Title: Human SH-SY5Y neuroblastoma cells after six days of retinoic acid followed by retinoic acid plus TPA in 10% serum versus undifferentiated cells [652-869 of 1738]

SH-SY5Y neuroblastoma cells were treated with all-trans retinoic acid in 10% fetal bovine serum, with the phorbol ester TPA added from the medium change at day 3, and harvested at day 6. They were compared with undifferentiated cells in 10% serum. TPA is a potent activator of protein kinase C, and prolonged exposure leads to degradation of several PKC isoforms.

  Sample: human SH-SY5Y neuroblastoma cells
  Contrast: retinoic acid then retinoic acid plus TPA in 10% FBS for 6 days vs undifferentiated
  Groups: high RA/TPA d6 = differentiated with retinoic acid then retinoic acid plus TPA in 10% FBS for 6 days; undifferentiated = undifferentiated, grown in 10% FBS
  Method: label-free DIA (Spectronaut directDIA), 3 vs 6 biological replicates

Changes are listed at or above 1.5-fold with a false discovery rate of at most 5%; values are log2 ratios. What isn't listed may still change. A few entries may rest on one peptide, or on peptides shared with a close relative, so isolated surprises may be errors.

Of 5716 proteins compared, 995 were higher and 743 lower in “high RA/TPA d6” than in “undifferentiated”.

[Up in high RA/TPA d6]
Gene	Log2 ratio	Same direction in	q
PNPLA8	+1.4	3/3	0.003
MRC2	+1.4	3/3	0.0006
STRA6	+1.4	3/3	0.0003
SGPL1	+1.4	3/3	0.02
CALCB	+1.4	3/3	0.03
PPP3CC	+1.4	3/3	0.02
STX16	+1.4	3/3	0.002
TMEM167A	+1.4	3/3	0.008
CTDNEP1	+1.4	3/3	0.01
GAREM1	+1.4	3/3	0.004
RGL2	+1.4	2/2	0.04
IKBIP	+1.4	3/3	0.0005
S100A11	+1.4	3/3	0.01
TIMM29	+1.4	3/3	0.006
POMGNT1	+1.4	3/3	0.009
ATP13A1	+1.4	3/3	0.01
NEBL	+1.4	3/3	0.02
UBE2L6	+1.4	3/3	0.0007
CEPT1	+1.4	3/3	0.05
SYNGR3	+1.4	3/3	0.0008
ITGAV	+1.4	3/3	0.002
STOM	+1.4	3/3	0.01
SLC12A4	+1.4	3/3	0.0001
RIPOR1	+1.4	3/3	0.001
H6PD	+1.4	3/3	0.002
SMC5	+1.4	3/3	0.002
MYO6	+1.4	3/3	0.0004
JAK1	+1.4	3/3	0.004
UBXN4	+1.4	3/3	0.0006
HACD3	+1.4	3/3	0.03
DGKA	+1.4	3/3	0.002
FAM169A	+1.4	3/3	5e-05
COL4A2	+1.4	3/3	0.02
NUBPL	+1.4	3/3	0.006
CLYBL	+1.4	3/3	0.02
SLC27A4	+1.4	3/3	0.05
GBA2	+1.4	3/3	0.009
ATAD1	+1.4	3/3	0.0009
ANTXR2	+1.4	3/3	0.03
CAMSAP3	+1.4	3/3	0.008
MGST3	+1.3	3/3	0.04
LMNA	+1.3	3/3	6e-06
SEC11A	+1.3	3/3	0.0005
WARS2	+1.3	3/3	0.009
AUH	+1.3	3/3	0.007
SYT1	+1.3	3/3	9e-05
NIBAN1	+1.3	3/3	0.04
RALGAPB	+1.3	3/3	0.01
ATP2B4	+1.3	3/3	0.002
ITM2B	+1.3	3/3	0.03
SLC17A5	+1.3	3/3	0.05
MPPED2	+1.3	3/3	0.01
SAR1B	+1.3	3/3	0.004
SEC61B	+1.3	3/3	0.003
ERP44	+1.3	3/3	0.0001
LSAMP	+1.3	3/3	0.007
ELMOD2	+1.3	3/3	0.0003
AKAP8L	+1.3	3/3	0.0001
KIF3B	+1.3	3/3	0.004
ARMC9	+1.3	3/3	0.002
GLUL	+1.3	3/3	0.0007
GSN	+1.3	3/3	0.0004
POFUT2	+1.3	3/3	0.0005
MYDGF	+1.3	3/3	0.0003
IDH3G	+1.3	3/3	0.0007
GM2A	+1.3	3/3	0.02
CACNA2D2	+1.3	3/3	0.02
PPIB	+1.3	3/3	0.0002
SPRYD7	+1.3	3/3	0.03
RAB6B	+1.3	3/3	0.001
SPRY4	+1.3	3/3	0.009
ERI1	+1.3	3/3	0.0004
MYT1	+1.3	3/3	0.03
DHCR7	+1.3	3/3	0.01
HSD17B8	+1.3	3/3	0.001
RIMBP2	+1.3	3/3	0.001
PIK3R2	+1.3	3/3	0.02
ARL6IP1	+1.3	3/3	0.04
CKAP4	+1.3	3/3	0.01
SLC25A5	+1.3	3/3	6e-05
NIT1	+1.3	3/3	1e-05
CTSL	+1.3	3/3	0.002
B4GALT4	+1.3	3/3	0.03
EPHX1	+1.3	3/3	0.008
DCAF7	+1.3	3/3	2e-05
HK1	+1.3	3/3	0.0004
EXD2	+1.3	3/3	0.003
TEX264	+1.3	3/3	0.03
TMED3	+1.3	3/3	0.0007
DIAPH1	+1.3	3/3	0.005
IGSF8	+1.3	3/3	0.01
SLC25A6	+1.3	3/3	3e-05
ADAMTS1	+1.3	3/3	0.01
PRORP	+1.3	3/3	0.004
DNAJC19	+1.3	3/3	0.0009
DDX51	+1.3	3/3	0.006
DNAJB11	+1.2	3/3	0.0002
MMP15	+1.2	3/3	0.01
TANC1	+1.2	3/3	0.004
TPP1	+1.2	3/3	0.01
ARL6IP5	+1.2	3/3	0.004
SPATS2L	+1.2	3/3	0.001
PDIA4	+1.2	3/3	0.0002
LNPK	+1.2	3/3	0.04
CYB5R3	+1.2	3/3	0.005
DAB2IP	+1.2	3/3	0.004
CACNB2	+1.2	3/3	0.03
STIM1	+1.2	3/3	0.009
SERINC1	+1.2	3/3	0.001

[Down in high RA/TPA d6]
Symbol	Log2 ratio	Same direction in	q
MKRN2	-1.0	3/3	0.003
ECHDC1	-1.0	3/3	0.002
GIGYF2	-1.0	3/3	0.0003
SSRP1	-1.0	3/3	0.0001
SEPTIN10	-1.0	3/3	0.001
TTI1	-1.0	3/3	0.001
RPL39/RPL39P5	-1.0	3/3	0.0009
SRSF6	-1.0	3/3	0.0001
MAPK14	-1.0	3/3	0.02
ZC3H15	-1.0	3/3	0.03
GEMIN6	-1.0	3/3	2e-05
RPL34	-1.0	3/3	0.003
SMC4	-1.0	3/3	0.001
ESF1	-1.0	3/3	0.003
RPS14	-1.0	3/3	0.0001
PPID	-1.0	3/3	0.0001
C1orf198	-1.0	3/3	0.004
DDX20	-1.0	3/3	0.0007
LIG1	-1.0	3/3	0.003
EIF3I	-1.0	3/3	5e-05
RBM34	-1.0	3/3	0.02
POLR1C	-1.0	3/3	0.0004
CYP26C1	-1.0	3/3	0.0005
ECE1	-1.0	3/3	0.01
DNMT1	-1.0	3/3	0.01
PFAS	-1.0	3/3	0.0001
PDCD5	-1.0	3/3	4e-05
ACTR5	-1.0	3/3	0.02
NUF2	-0.9	3/3	0.002
ACTA2	-0.9	3/3	0.006
RPL18A	-0.9	3/3	0.0006
STAT5B	-0.9	3/3	0.0009
PPP2R2A	-0.9	3/3	0.0004
ACP1	-0.9	3/3	0.0001
POLD1	-0.9	3/3	0.003
MAT2B	-0.9	3/3	0.0003
ERCC6L	-0.9	3/3	0.002
RPL3	-0.9	3/3	0.0004
RPS9	-0.9	3/3	0.0007
SLC2A1	-0.9	3/3	0.0002
EIF1AX	-0.9	3/3	0.001
RBM28	-0.9	3/3	0.003
YTHDF2	-0.9	3/3	0.0001
CSDE1	-0.9	3/3	0.0003
UNC119B	-0.9	3/3	0.01
RPS23	-0.9	3/3	0.0006
TFRC	-0.9	3/3	9e-05
TTI2	-0.9	3/3	0.04
CHTF18	-0.9	3/3	0.05
GTPBP4	-0.9	3/3	0.01
CRACD	-0.9	3/3	0.0001
STMN1	-0.9	3/3	0.0001
ALKBH1	-0.9	3/3	0.03
ELP2	-0.9	3/3	0.0005
RPL37	-0.9	3/3	0.002
SMC2	-0.9	3/3	0.001
COL1A1	-0.9	3/3	0.03
METTL13	-0.9	3/3	0.0008
RPL21	-0.9	3/3	0.0007
ARK2N	-0.9	3/3	0.002
RPA2	-0.9	3/3	5e-05
RPL23A	-0.9	3/3	0.0003
RPL7	-0.9	3/3	0.001
ABLIM1	-0.9	3/3	0.002
POLR1G	-0.9	3/3	0.004
RPL29	-0.9	3/3	0.001
WDR45B	-0.9	3/3	0.0003
MYO1B	-0.9	3/3	5e-05
UBAP2L	-0.9	3/3	0.0004
NAP1L1	-0.9	3/3	0.002
EIF4EBP1	-0.9	3/3	0.005
FABP5	-0.9	3/3	0.0002
UTP25	-0.9	3/3	0.001
RPS18	-0.9	3/3	0.0008
AATF	-0.9	3/3	0.007
PROX1	-0.9	3/3	0.001
PSME3IP1	-0.9	3/3	0.004
PFDN2	-0.9	3/3	3e-05
NLE1	-0.9	3/3	0.008
FHL2	-0.9	3/3	0.04
PAICS	-0.9	3/3	0.0002
RPL35A	-0.9	3/3	0.0006
RPS6KB1	-0.9	3/3	0.003
GPATCH11	-0.9	3/3	0.001
DCAF13	-0.9	3/3	0.008
DDI2	-0.9	3/3	0.002
LYN	-0.9	3/3	0.0004
MAPK1	-0.9	3/3	0.002
RPS2	-0.9	3/3	0.0005
C11orf98	-0.9	3/3	0.001
MRFAP1	-0.9	3/3	0.03
REPIN1	-0.9	3/3	0.02
RCC2	-0.9	3/3	0.002
RPS7	-0.9	3/3	0.002
NHERF1	-0.9	3/3	4e-05
CCDC97	-0.9	3/3	0.008
LIMA1	-0.9	3/3	0.0002
KIF2C	-0.9	3/3	0.009
UBE2O	-0.9	3/3	0.0001
IQGAP3	-0.9	3/3	0.03
ELP1	-0.9	3/3	0.0001
PHACTR4	-0.9	3/3	0.02
NRCAM	-0.9	3/3	0.0001
RPS29	-0.9	3/3	0.001
TMEM106B	-0.9	3/3	0.006
EXOSC5	-0.9	3/3	0.01
MT2A	-0.9	3/3	0.01
RPL4	-0.9	3/3	0.0005
GPN1	-0.9	3/3	0.0009